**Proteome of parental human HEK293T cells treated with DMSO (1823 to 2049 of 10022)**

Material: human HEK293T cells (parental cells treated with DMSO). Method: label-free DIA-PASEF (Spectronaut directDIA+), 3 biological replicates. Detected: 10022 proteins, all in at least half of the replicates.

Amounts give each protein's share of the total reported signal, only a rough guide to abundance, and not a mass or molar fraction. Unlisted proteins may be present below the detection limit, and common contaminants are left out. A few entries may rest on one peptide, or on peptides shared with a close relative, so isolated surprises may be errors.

{"Rank": 1823, "Symbol": "CCAR1", "Name": "Cell division cycle and apoptosis regulator protein 1", "Amount (ppm)": 100}
{"Rank": 1824, "Symbol": "RAD21", "Name": "Double-strand-break repair protein rad21 homolog", "Amount (ppm)": 99}
{"Rank": 1825, "Symbol": "RNF20", "Name": "E3 ubiquitin-protein ligase BRE1A", "Amount (ppm)": 99}
{"Rank": 1826, "Symbol": "ECHDC1", "Name": "Ethylmalonyl-CoA decarboxylase", "Amount (ppm)": 99}
{"Rank": 1827, "Symbol": "CUL2", "Name": "Cullin-2", "Amount (ppm)": 99}
{"Rank": 1828, "Symbol": "WDR43", "Name": "WD repeat-containing protein 43", "Amount (ppm)": 99}
{"Rank": 1829, "Symbol": "GSS", "Name": "Glutathione synthetase", "Amount (ppm)": 99}
{"Rank": 1830, "Symbol": "CFAP20", "Name": "Cilia- and flagella-associated protein 20", "Amount (ppm)": 99}
{"Rank": 1831, "Symbol": "YARS2", "Name": "Tyrosine--tRNA ligase, mitochondrial", "Amount (ppm)": 99}
{"Rank": 1832, "Symbol": "SMNDC1", "Name": "Survival of motor neuron-related-splicing factor 30", "Amount (ppm)": 99}
{"Rank": 1833, "Symbol": "POLR2G", "Name": "DNA-directed RNA polymerase II subunit RPB7", "Amount (ppm)": 99}
{"Rank": 1834, "Symbol": "NDUFA6", "Name": "NADH dehydrogenase [ubiquinone] 1 alpha subcomplex subunit 6", "Amount (ppm)": 99}
{"Rank": 1835, "Symbol": "DDX23", "Name": "Probable ATP-dependent RNA helicase DDX23", "Amount (ppm)": 99}
{"Rank": 1836, "Symbol": "RAP1GDS1", "Name": "Rap1 GTPase-GDP dissociation stimulator 1", "Amount (ppm)": 99}
{"Rank": 1837, "Symbol": "NUP35", "Name": "Nucleoporin NUP35", "Amount (ppm)": 98}
{"Rank": 1838, "Symbol": "FAHD2A", "Name": "Oxaloacetate tautomerase FAHD2A, mitochondrial", "Amount (ppm)": 98}
{"Rank": 1839, "Symbol": "SUCLA2", "Name": "Succinate--CoA ligase [ADP-forming] subunit beta, mitochondrial", "Amount (ppm)": 98}
{"Rank": 1840, "Symbol": "MRPL22", "Name": "Large ribosomal subunit protein uL22m", "Amount (ppm)": 98}
{"Rank": 1841, "Symbol": "GTF3C1", "Name": "General transcription factor 3C polypeptide 1", "Amount (ppm)": 98}
{"Rank": 1842, "Symbol": "AK6", "Name": "Adenylate kinase isoenzyme 6", "Amount (ppm)": 98}
{"Rank": 1843, "Symbol": "ATP6V0A1", "Name": "V-type proton ATPase 116 kDa subunit a 1", "Amount (ppm)": 98}
{"Rank": 1844, "Symbol": "NLE1", "Name": "Notchless protein homolog 1", "Amount (ppm)": 98}
{"Rank": 1845, "Symbol": "HEBP1", "Name": "Heme-binding protein 1", "Amount (ppm)": 98}
{"Rank": 1846, "Symbol": "AFG3L2", "Name": "Mitochondrial inner membrane m-AAA protease component AFG3L2", "Amount (ppm)": 98}
{"Rank": 1847, "Symbol": "IMPA1", "Name": "Inositol monophosphatase 1", "Amount (ppm)": 98}
{"Rank": 1848, "Symbol": "LSM12", "Name": "Protein LSM12", "Amount (ppm)": 97}
{"Rank": 1849, "Symbol": "H3-3A", "Name": "Histone H3.3", "Amount (ppm)": 97}
{"Rank": 1850, "Symbol": "GMPR2", "Name": "GMP reductase 2", "Amount (ppm)": 97}
{"Rank": 1851, "Symbol": "SCRN1", "Name": "Secernin-1", "Amount (ppm)": 97}
{"Rank": 1852, "Symbol": "NIF3L1", "Name": "NIF3-like protein 1", "Amount (ppm)": 97}
{"Rank": 1853, "Symbol": "CLPX", "Name": "ATP-dependent clpX-like chaperone, mitochondrial", "Amount (ppm)": 97}
{"Rank": 1854, "Symbol": "CMTR1", "Name": "Cap-specific mRNA (nucleoside-2'-O-)-methyltransferase 1", "Amount (ppm)": 96}
{"Rank": 1855, "Symbol": "UBE2C", "Name": "Ubiquitin-conjugating enzyme E2 C", "Amount (ppm)": 96}
{"Rank": 1856, "Symbol": "FLII", "Name": "Protein flightless-1 homolog", "Amount (ppm)": 96}
{"Rank": 1857, "Symbol": "P3H1", "Name": "Prolyl 3-hydroxylase 1", "Amount (ppm)": 96}
{"Rank": 1858, "Symbol": "MRPS25", "Name": "Small ribosomal subunit protein mS25", "Amount (ppm)": 96}
{"Rank": 1859, "Symbol": "MSTO1", "Name": "Protein misato homolog 1", "Amount (ppm)": 96}
{"Rank": 1860, "Symbol": "GNL2", "Name": "Nucleolar GTP-binding protein 2", "Amount (ppm)": 96}
{"Rank": 1861, "Symbol": "HPS1", "Name": "BLOC-3 complex member HPS1", "Amount (ppm)": 96}
{"Rank": 1862, "Symbol": "CDC27", "Name": "Cell division cycle protein 27 homolog", "Amount (ppm)": 96}
{"Rank": 1863, "Symbol": "RRAGC", "Name": "Ras-related GTP-binding protein C", "Amount (ppm)": 96}
{"Rank": 1864, "Symbol": "SUPT4H1", "Name": "Transcription elongation factor SPT4", "Amount (ppm)": 96}
{"Rank": 1865, "Symbol": "SYAP1", "Name": "Synapse-associated protein 1", "Amount (ppm)": 96}
{"Rank": 1866, "Symbol": "IST1", "Name": "IST1 homolog", "Amount (ppm)": 96}
{"Rank": 1867, "Symbol": "RPL7L1", "Name": "Ribosomal protein uL30-like", "Amount (ppm)": 95}
{"Rank": 1868, "Symbol": "CMBL", "Name": "Carboxymethylenebutenolidase homolog", "Amount (ppm)": 95}
{"Rank": 1869, "Symbol": "ATP2B1", "Name": "Plasma membrane calcium-transporting ATPase 1", "Amount (ppm)": 95}
{"Rank": 1870, "Symbol": "SCO2", "Name": "Protein SCO2 homolog, mitochondrial", "Amount (ppm)": 95}
{"Rank": 1871, "Symbol": "BBX", "Name": "HMG box transcription factor BBX", "Amount (ppm)": 95}
{"Rank": 1872, "Symbol": "NVL", "Name": "Nuclear valosin-containing protein-like", "Amount (ppm)": 95}
{"Rank": 1873, "Symbol": "FDFT1", "Name": "Squalene synthase", "Amount (ppm)": 95}
{"Rank": 1874, "Symbol": "UBR4", "Name": "E3 ubiquitin-protein ligase UBR4", "Amount (ppm)": 95}
{"Rank": 1875, "Symbol": "COA6", "Name": "Cytochrome c oxidase assembly factor 6 homolog", "Amount (ppm)": 95}
{"Rank": 1876, "Symbol": "LIMA1", "Name": "LIM domain and actin-binding protein 1", "Amount (ppm)": 94}
{"Rank": 1877, "Symbol": "ACAD9", "Name": "Complex I assembly factor ACAD9, mitochondrial", "Amount (ppm)": 94}
{"Rank": 1878, "Symbol": "VPS25", "Name": "Vacuolar protein-sorting-associated protein 25", "Amount (ppm)": 94}
{"Rank": 1879, "Symbol": "BCAT1", "Name": "Branched-chain-amino-acid aminotransferase, cytosolic", "Amount (ppm)": 94}
{"Rank": 1880, "Symbol": "GMDS", "Name": "GDP-mannose 4,6 dehydratase", "Amount (ppm)": 94}
{"Rank": 1881, "Symbol": "HDHD5", "Name": "Haloacid dehalogenase-like hydrolase domain-containing 5", "Amount (ppm)": 94}
{"Rank": 1882, "Symbol": "NUFIP2", "Name": "FMR1-interacting protein NUFIP2", "Amount (ppm)": 94}
{"Rank": 1883, "Symbol": "OCRL", "Name": "Inositol polyphosphate 5-phosphatase OCRL", "Amount (ppm)": 94}
{"Rank": 1884, "Symbol": "ASF1A", "Name": "Histone chaperone ASF1A", "Amount (ppm)": 94}
{"Rank": 1885, "Symbol": "DNAJB6", "Name": "DnaJ homolog subfamily B member 6", "Amount (ppm)": 94}
{"Rank": 1886, "Symbol": "LYAR", "Name": "Cell growth-regulating nucleolar protein", "Amount (ppm)": 94}
{"Rank": 1887, "Symbol": "NLN", "Name": "Neurolysin, mitochondrial", "Amount (ppm)": 94}
{"Rank": 1888, "Symbol": "PLD3", "Name": "5'-3' exonuclease PLD3", "Amount (ppm)": 94}
{"Rank": 1889, "Symbol": "MRPL53", "Name": "Large ribosomal subunit protein mL53", "Amount (ppm)": 94}
{"Rank": 1890, "Symbol": "CRTAP", "Name": "Cartilage-associated protein", "Amount (ppm)": 94}
{"Rank": 1891, "Symbol": "IBA57", "Name": "Iron-sulfur cluster assembly factor IBA57, mitochondrial", "Amount (ppm)": 94}
{"Rank": 1892, "Symbol": "TUBAL3", "Name": "Tubulin alpha chain-like 3", "Amount (ppm)": 93}
{"Rank": 1893, "Symbol": "CROCC", "Name": "Rootletin", "Amount (ppm)": 93}
{"Rank": 1894, "Symbol": "NCLN", "Name": "BOS complex subunit NCLN", "Amount (ppm)": 93}
{"Rank": 1895, "Symbol": "PRCC", "Name": "Proline-rich protein PRCC", "Amount (ppm)": 93}
{"Rank": 1896, "Symbol": "EXOSC8", "Name": "Exosome complex component RRP43", "Amount (ppm)": 93}
{"Rank": 1897, "Symbol": "SLK", "Name": "STE20-like serine/threonine-protein kinase", "Amount (ppm)": 93}
{"Rank": 1898, "Symbol": "RAC3", "Name": "Ras-related C3 botulinum toxin substrate 3", "Amount (ppm)": 93}
{"Rank": 1899, "Symbol": "MRPL23", "Name": "Large ribosomal subunit protein uL23m", "Amount (ppm)": 93}
{"Rank": 1900, "Symbol": "MESD", "Name": "LRP chaperone MESD", "Amount (ppm)": 93}
{"Rank": 1901, "Symbol": "DIMT1", "Name": "Dimethyladenosine transferase", "Amount (ppm)": 93}
{"Rank": 1902, "Symbol": "NIT2", "Name": "Omega-amidase NIT2", "Amount (ppm)": 93}
{"Rank": 1903, "Symbol": "PRIM2", "Name": "DNA primase large subunit", "Amount (ppm)": 92}
{"Rank": 1904, "Symbol": "PLS1", "Name": "Plastin-1", "Amount (ppm)": 92}
{"Rank": 1905, "Symbol": "MRPL46", "Name": "Large ribosomal subunit protein mL46", "Amount (ppm)": 92}
{"Rank": 1906, "Symbol": "ALDH1A2", "Name": "Retinal dehydrogenase 2", "Amount (ppm)": 92}
{"Rank": 1907, "Symbol": "EHD4", "Name": "EH domain-containing protein 4", "Amount (ppm)": 92}
{"Rank": 1908, "Symbol": "RAD50", "Name": "DNA repair protein RAD50", "Amount (ppm)": 92}
{"Rank": 1909, "Symbol": "ENSEMBL:ENSBTAP00000007350", "Name": "taurus) similar to Complement C4-A precursor", "Amount (ppm)": 92}
{"Rank": 1910, "Symbol": "POLR2C", "Name": "DNA-directed RNA polymerase II subunit RPB3", "Amount (ppm)": 92}
{"Rank": 1911, "Symbol": "POLA2", "Name": "DNA polymerase alpha subunit B", "Amount (ppm)": 92}
{"Rank": 1912, "Symbol": "FECH", "Name": "Ferrochelatase, mitochondrial", "Amount (ppm)": 92}
{"Rank": 1913, "Symbol": "SNX27", "Name": "Sorting nexin-27", "Amount (ppm)": 92}
{"Rank": 1914, "Symbol": "PIK3C3", "Name": "Phosphatidylinositol 3-kinase catalytic subunit type 3", "Amount (ppm)": 92}
{"Rank": 1915, "Symbol": "IQGAP2", "Name": "Ras GTPase-activating-like protein IQGAP2", "Amount (ppm)": 92}
{"Rank": 1916, "Symbol": "HGS", "Name": "Hepatocyte growth factor-regulated tyrosine kinase substrate", "Amount (ppm)": 91}
{"Rank": 1917, "Symbol": "MRPS26", "Name": "Small ribosomal subunit protein mS26", "Amount (ppm)": 91}
{"Rank": 1918, "Symbol": "CFDP1", "Name": "Craniofacial development protein 1", "Amount (ppm)": 91}
{"Rank": 1919, "Symbol": "POLD1", "Name": "DNA polymerase delta catalytic subunit", "Amount (ppm)": 91}
{"Rank": 1920, "Symbol": "TST", "Name": "Thiosulfate sulfurtransferase", "Amount (ppm)": 91}
{"Rank": 1921, "Symbol": "ADGRA3", "Name": "Adhesion G protein-coupled receptor A3", "Amount (ppm)": 91}
{"Rank": 1922, "Symbol": "NUDCD1", "Name": "NudC domain-containing protein 1", "Amount (ppm)": 91}
{"Rank": 1923, "Symbol": "BOP1", "Name": "Ribosome biogenesis protein BOP1", "Amount (ppm)": 91}
{"Rank": 1924, "Symbol": "XPO7", "Name": "Exportin-7", "Amount (ppm)": 91}
{"Rank": 1925, "Symbol": "BCAS2", "Name": "Pre-mRNA-splicing factor SPF27", "Amount (ppm)": 91}
{"Rank": 1926, "Symbol": "NDUFA4", "Name": "Cytochrome c oxidase subunit NDUFA4", "Amount (ppm)": 91}
{"Rank": 1927, "Symbol": "UBAP2", "Name": "Ubiquitin-associated protein 2", "Amount (ppm)": 91}
{"Rank": 1928, "Symbol": "RAB4A", "Name": "Ras-related protein Rab-4A", "Amount (ppm)": 91}
{"Rank": 1929, "Symbol": "POFUT1", "Name": "GDP-fucose protein O-fucosyltransferase 1", "Amount (ppm)": 90}
{"Rank": 1930, "Symbol": "TACO1", "Name": "Translational activator of cytochrome c oxidase 1", "Amount (ppm)": 90}
{"Rank": 1931, "Symbol": "RPP25L", "Name": "Ribonuclease P protein subunit p25-like protein", "Amount (ppm)": 90}
{"Rank": 1932, "Symbol": "DDX56", "Name": "Probable ATP-dependent RNA helicase DDX56", "Amount (ppm)": 90}
{"Rank": 1933, "Symbol": "PPM1A", "Name": "Protein phosphatase 1A", "Amount (ppm)": 90}
{"Rank": 1934, "Symbol": "DHX36", "Name": "ATP-dependent DNA/RNA helicase DHX36", "Amount (ppm)": 90}
{"Rank": 1935, "Symbol": "RPRD1B", "Name": "Regulation of nuclear pre-mRNA domain-containing protein 1B", "Amount (ppm)": 90}
{"Rank": 1936, "Symbol": "RAB3GAP2", "Name": "Rab3 GTPase-activating protein non-catalytic subunit", "Amount (ppm)": 90}
{"Rank": 1937, "Symbol": "GALNT2", "Name": "Polypeptide N-acetylgalactosaminyltransferase 2", "Amount (ppm)": 90}
{"Rank": 1938, "Symbol": "LCP1", "Name": "Plastin-2", "Amount (ppm)": 89}
{"Rank": 1939, "Symbol": "MRPS18B", "Name": "Small ribosomal subunit protein mS40", "Amount (ppm)": 89}
{"Rank": 1940, "Symbol": "ATP6V0C", "Name": "V-type proton ATPase 16 kDa proteolipid subunit c", "Amount (ppm)": 89}
{"Rank": 1941, "Symbol": "ABCD1", "Name": "ATP-binding cassette sub-family D member 1", "Amount (ppm)": 89}
{"Rank": 1942, "Symbol": "MRPL58", "Name": "Large ribosomal subunit protein mL62", "Amount (ppm)": 89}
{"Rank": 1943, "Symbol": "MTAP", "Name": "S-methyl-5'-thioadenosine phosphorylase", "Amount (ppm)": 89}
{"Rank": 1944, "Symbol": "CLN5", "Name": "Bis(monoacylglycero)phosphate synthase CLN5", "Amount (ppm)": 89}
{"Rank": 1945, "Symbol": "DDX52", "Name": "Probable ATP-dependent RNA helicase DDX52", "Amount (ppm)": 89}
{"Rank": 1946, "Symbol": "TELO2", "Name": "Telomere length regulation protein TEL2 homolog", "Amount (ppm)": 89}
{"Rank": 1947, "Symbol": "NT5DC2", "Name": "5'-nucleotidase domain-containing protein 2", "Amount (ppm)": 89}
{"Rank": 1948, "Symbol": "TK1", "Name": "Thymidine kinase, cytosolic", "Amount (ppm)": 89}
{"Rank": 1949, "Symbol": "CREB1", "Name": "Cyclic AMP-responsive element-binding protein 1", "Amount (ppm)": 89}
{"Rank": 1950, "Symbol": "RRP15", "Name": "RRP15-like protein", "Amount (ppm)": 89}
{"Rank": 1951, "Symbol": "RIF1", "Name": "Telomere-associated protein RIF1", "Amount (ppm)": 89}
{"Rank": 1952, "Symbol": "NDUFAF4", "Name": "NADH dehydrogenase [ubiquinone] 1 alpha subcomplex assembly factor 4", "Amount (ppm)": 89}
{"Rank": 1953, "Symbol": "EBNA1BP2", "Name": "Probable rRNA-processing protein EBP2", "Amount (ppm)": 89}
{"Rank": 1954, "Symbol": "DUSP3", "Name": "Dual specificity protein phosphatase 3", "Amount (ppm)": 89}
{"Rank": 1955, "Symbol": "EXOSC1", "Name": "Exosome complex component CSL4", "Amount (ppm)": 89}
{"Rank": 1956, "Symbol": "SLC25A4", "Name": "ADP/ATP translocase 1", "Amount (ppm)": 89}
{"Rank": 1957, "Symbol": "GPX1", "Name": "Glutathione peroxidase 1", "Amount (ppm)": 89}
{"Rank": 1958, "Symbol": "POLR1A", "Name": "DNA-directed RNA polymerase I subunit RPA1", "Amount (ppm)": 89}
{"Rank": 1959, "Symbol": "RTF1", "Name": "RNA polymerase-associated protein RTF1 homolog", "Amount (ppm)": 89}
{"Rank": 1960, "Symbol": "EI24", "Name": "Etoposide-induced protein 2.4 homolog", "Amount (ppm)": 89}
{"Rank": 1961, "Symbol": "TPP2", "Name": "Tripeptidyl-peptidase 2", "Amount (ppm)": 88}
{"Rank": 1962, "Symbol": "RELA", "Name": "Transcription factor p65", "Amount (ppm)": 88}
{"Rank": 1963, "Symbol": "EHD1", "Name": "EH domain-containing protein 1", "Amount (ppm)": 88}
{"Rank": 1964, "Symbol": "DLGAP5", "Name": "Disks large-associated protein 5", "Amount (ppm)": 88}
{"Rank": 1965, "Symbol": "SPTLC1", "Name": "Serine palmitoyltransferase 1", "Amount (ppm)": 88}
{"Rank": 1966, "Symbol": "SPAG9", "Name": "C-Jun-amino-terminal kinase-interacting protein 4", "Amount (ppm)": 88}
{"Rank": 1967, "Symbol": "PSPH", "Name": "Phosphoserine phosphatase", "Amount (ppm)": 88}
{"Rank": 1968, "Symbol": "RBM42", "Name": "RNA-binding protein 42", "Amount (ppm)": 88}
{"Rank": 1969, "Symbol": "UGGT1", "Name": "UDP-glucose:glycoprotein glucosyltransferase 1", "Amount (ppm)": 88}
{"Rank": 1970, "Symbol": "HBS1L", "Name": "HBS1-like protein", "Amount (ppm)": 88}
{"Rank": 1971, "Symbol": "PLK1", "Name": "Serine/threonine-protein kinase PLK1", "Amount (ppm)": 88}
{"Rank": 1972, "Symbol": "GMFB", "Name": "Glia maturation factor beta", "Amount (ppm)": 88}
{"Rank": 1973, "Symbol": "ALDOC", "Name": "Fructose-bisphosphate aldolase C", "Amount (ppm)": 88}
{"Rank": 1974, "Symbol": "BAG2", "Name": "BAG family molecular chaperone regulator 2", "Amount (ppm)": 88}
{"Rank": 1975, "Symbol": "CWF19L1", "Name": "CWF19-like protein 1", "Amount (ppm)": 88}
{"Rank": 1976, "Symbol": "RAB8A", "Name": "Ras-related protein Rab-8A", "Amount (ppm)": 88}
{"Rank": 1977, "Symbol": "KIF1B", "Name": "Kinesin-like protein KIF1B", "Amount (ppm)": 88}
{"Rank": 1978, "Symbol": "SCRIB", "Name": "Protein scribble homolog", "Amount (ppm)": 87}
{"Rank": 1979, "Symbol": "GTF2F2", "Name": "General transcription factor IIF subunit 2", "Amount (ppm)": 87}
{"Rank": 1980, "Symbol": "RFK", "Name": "Riboflavin kinase", "Amount (ppm)": 87}
{"Rank": 1981, "Symbol": "FKBP8", "Name": "Peptidyl-prolyl cis-trans isomerase FKBP8", "Amount (ppm)": 87}
{"Rank": 1982, "Symbol": "LMF2", "Name": "Lipase maturation factor 2", "Amount (ppm)": 87}
{"Rank": 1983, "Symbol": "MRM3", "Name": "rRNA methyltransferase 3, mitochondrial", "Amount (ppm)": 87}
{"Rank": 1984, "Symbol": "WDR48", "Name": "WD repeat-containing protein 48", "Amount (ppm)": 87}
{"Rank": 1985, "Symbol": "FANCI", "Name": "Fanconi anemia group I protein", "Amount (ppm)": 87}
{"Rank": 1986, "Symbol": "SQSTM1", "Name": "Sequestosome-1", "Amount (ppm)": 87}
{"Rank": 1987, "Symbol": "CPSF2", "Name": "Cleavage and polyadenylation specificity factor subunit 2", "Amount (ppm)": 87}
{"Rank": 1988, "Symbol": "POLA1", "Name": "DNA polymerase alpha catalytic subunit", "Amount (ppm)": 87}
{"Rank": 1989, "Symbol": "SLC43A1", "Name": "Large neutral amino acids transporter small subunit 3", "Amount (ppm)": 87}
{"Rank": 1990, "Symbol": "ABCB7", "Name": "Iron-sulfur clusters transporter ABCB7, mitochondrial", "Amount (ppm)": 87}
{"Rank": 1991, "Symbol": "CGGBP1", "Name": "CGG triplet repeat-binding protein 1", "Amount (ppm)": 87}
{"Rank": 1992, "Symbol": "UTP18", "Name": "U3 small nucleolar RNA-associated protein 18 homolog", "Amount (ppm)": 87}
{"Rank": 1993, "Symbol": "AARS2", "Name": "Alanine--tRNA ligase, mitochondrial", "Amount (ppm)": 87}
{"Rank": 1994, "Symbol": "TOR1AIP1", "Name": "Torsin-1A-interacting protein 1", "Amount (ppm)": 87}
{"Rank": 1995, "Symbol": "PUM3", "Name": "Pumilio homolog 3", "Amount (ppm)": 86}
{"Rank": 1996, "Symbol": "CRABP2", "Name": "Cellular retinoic acid-binding protein 2", "Amount (ppm)": 86}
{"Rank": 1997, "Symbol": "TMEM97", "Name": "Sigma intracellular receptor 2", "Amount (ppm)": 86}
{"Rank": 1998, "Symbol": "SNAP23", "Name": "Synaptosomal-associated protein 23", "Amount (ppm)": 86}
{"Rank": 1999, "Symbol": "EIF2B3", "Name": "Translation initiation factor eIF2B subunit gamma", "Amount (ppm)": 86}
{"Rank": 2000, "Symbol": "MET", "Name": "Hepatocyte growth factor receptor", "Amount (ppm)": 86}
{"Rank": 2001, "Symbol": "EXOSC2", "Name": "Exosome complex component RRP4", "Amount (ppm)": 86}
{"Rank": 2002, "Symbol": "ENSEMBL:ENSBTAP00000018574", "Name": "taurus) 55 kDa protein", "Amount (ppm)": 86}
{"Rank": 2003, "Symbol": "H1-0", "Name": "Histone H1.0", "Amount (ppm)": 86}
{"Rank": 2004, "Symbol": "LARS2", "Name": "Leucine--tRNA ligase, mitochondrial", "Amount (ppm)": 86}
{"Rank": 2005, "Symbol": "DDX41", "Name": "Probable ATP-dependent RNA helicase DDX41", "Amount (ppm)": 86}
{"Rank": 2006, "Symbol": "RAD23A", "Name": "UV excision repair protein RAD23 homolog A", "Amount (ppm)": 86}
{"Rank": 2007, "Symbol": "DCTN4", "Name": "Dynactin subunit 4", "Amount (ppm)": 86}
{"Rank": 2008, "Symbol": "TMEM205", "Name": "Transmembrane protein 205", "Amount (ppm)": 86}
{"Rank": 2009, "Symbol": "TIGAR", "Name": "Fructose-2,6-bisphosphatase TIGAR", "Amount (ppm)": 85}
{"Rank": 2010, "Symbol": "RHOT2", "Name": "Mitochondrial Rho GTPase 2", "Amount (ppm)": 85}
{"Rank": 2011, "Symbol": "MRPL19", "Name": "Large ribosomal subunit protein bL19m", "Amount (ppm)": 85}
{"Rank": 2012, "Symbol": "CLASP1", "Name": "CLIP-associating protein 1", "Amount (ppm)": 85}
{"Rank": 2013, "Symbol": "NDUFA12", "Name": "NADH dehydrogenase [ubiquinone] 1 alpha subcomplex subunit 12", "Amount (ppm)": 85}
{"Rank": 2014, "Symbol": "FANCD2", "Name": "Fanconi anemia group D2 protein", "Amount (ppm)": 85}
{"Rank": 2015, "Symbol": "ARMC6", "Name": "Armadillo repeat-containing protein 6", "Amount (ppm)": 85}
{"Rank": 2016, "Symbol": "MRPL39", "Name": "Large ribosomal subunit protein mL39", "Amount (ppm)": 85}
{"Rank": 2017, "Symbol": "BASP1", "Name": "Brain acid soluble protein 1", "Amount (ppm)": 85}
{"Rank": 2018, "Symbol": "TNIK", "Name": "TRAF2 and NCK-interacting protein kinase", "Amount (ppm)": 85}
{"Rank": 2019, "Symbol": "STEEP1", "Name": "STING ER exit protein", "Amount (ppm)": 85}
{"Rank": 2020, "Symbol": "PDCL3", "Name": "Phosducin-like protein 3", "Amount (ppm)": 85}
{"Rank": 2021, "Symbol": "WDR26", "Name": "WD repeat-containing protein 26", "Amount (ppm)": 85}
{"Rank": 2022, "Symbol": "STX12", "Name": "Syntaxin-12", "Amount (ppm)": 85}
{"Rank": 2023, "Symbol": "IRGQ", "Name": "Immunity-related GTPase family Q protein", "Amount (ppm)": 85}
{"Rank": 2024, "Symbol": "LAMTOR1", "Name": "Ragulator complex protein LAMTOR1", "Amount (ppm)": 85}
{"Rank": 2025, "Symbol": "KLC2", "Name": "Kinesin light chain 2", "Amount (ppm)": 85}
{"Rank": 2026, "Symbol": "SPDL1", "Name": "Protein Spindly", "Amount (ppm)": 84}
{"Rank": 2027, "Symbol": "ELOVL5", "Name": "Very long chain fatty acid elongase 5", "Amount (ppm)": 84}
{"Rank": 2028, "Symbol": "FPGS", "Name": "Folylpolyglutamate synthase, mitochondrial", "Amount (ppm)": 84}
{"Rank": 2029, "Symbol": "MCAT", "Name": "Malonyl-CoA-acyl carrier protein transacylase, mitochondrial", "Amount (ppm)": 84}
{"Rank": 2030, "Symbol": "DTD1", "Name": "D-aminoacyl-tRNA deacylase 1", "Amount (ppm)": 84}
{"Rank": 2031, "Symbol": "ANKFY1", "Name": "Rabankyrin-5", "Amount (ppm)": 84}
{"Rank": 2032, "Symbol": "METAP1", "Name": "Methionine aminopeptidase 1", "Amount (ppm)": 84}
{"Rank": 2033, "Symbol": "CD81", "Name": "CD81 antigen", "Amount (ppm)": 84}
{"Rank": 2034, "Symbol": "CTBP1", "Name": "C-terminal-binding protein 1", "Amount (ppm)": 84}
{"Rank": 2035, "Symbol": "SLC25A22", "Name": "Mitochondrial glutamate carrier 1", "Amount (ppm)": 84}
{"Rank": 2036, "Symbol": "SSU72", "Name": "RNA polymerase II subunit A C-terminal domain phosphatase SSU72", "Amount (ppm)": 84}
{"Rank": 2037, "Symbol": "PREB", "Name": "Guanine nucleotide-exchange factor SEC12", "Amount (ppm)": 84}
{"Rank": 2038, "Symbol": "RABGGTB", "Name": "Geranylgeranyl transferase type-2 subunit beta", "Amount (ppm)": 84}
{"Rank": 2039, "Symbol": "GIPC1", "Name": "PDZ domain-containing protein GIPC1", "Amount (ppm)": 84}
{"Rank": 2040, "Symbol": "RPL22L1", "Name": "Ribosomal protein eL22-like", "Amount (ppm)": 84}
{"Rank": 2041, "Symbol": "ARFGAP1", "Name": "ADP-ribosylation factor GTPase-activating protein 1", "Amount (ppm)": 84}
{"Rank": 2042, "Symbol": "HEXA", "Name": "Beta-hexosaminidase subunit alpha", "Amount (ppm)": 84}
{"Rank": 2043, "Symbol": "MPDU1", "Name": "Mannose-P-dolichol utilization defect 1 protein", "Amount (ppm)": 84}
{"Rank": 2044, "Symbol": "ARFIP1", "Name": "Arfaptin-1", "Amount (ppm)": 84}
{"Rank": 2045, "Symbol": "GOPC", "Name": "Golgi-associated PDZ and coiled-coil motif-containing protein", "Amount (ppm)": 84}
{"Rank": 2046, "Symbol": "DDAH1", "Name": "N(G),N(G)-dimethylarginine dimethylaminohydrolase 1", "Amount (ppm)": 84}
{"Rank": 2047, "Symbol": "CHD1", "Name": "Chromodomain-helicase-DNA-binding protein 1", "Amount (ppm)": 84}
{"Rank": 2048, "Symbol": "TRIM25", "Name": "E3 ubiquitin/ISG15 ligase TRIM25", "Amount (ppm)": 84}
{"Rank": 2049, "Symbol": "ARMT1", "Name": "Damage-control phosphatase ARMT1", "Amount (ppm)": 83}